Equus caballus CXCL12 Stromal cell-derived factor 1 [A0A5F5Q038]

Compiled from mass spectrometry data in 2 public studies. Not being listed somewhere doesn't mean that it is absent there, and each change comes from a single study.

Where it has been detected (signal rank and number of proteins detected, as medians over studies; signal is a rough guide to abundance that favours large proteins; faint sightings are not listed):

* articular cartilage	rank 580 of 3000 (1 study)
* deep digital flexor tendon	rank 2500 of 3900 (1 study)
* superficial digital flexor tendon	rank 3000 of 4600 (1 study)

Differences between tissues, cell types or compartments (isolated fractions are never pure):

* Equus caballus | deep digital flexor tendon vs common digital extensor tendon | 2.3-fold higher (n=19)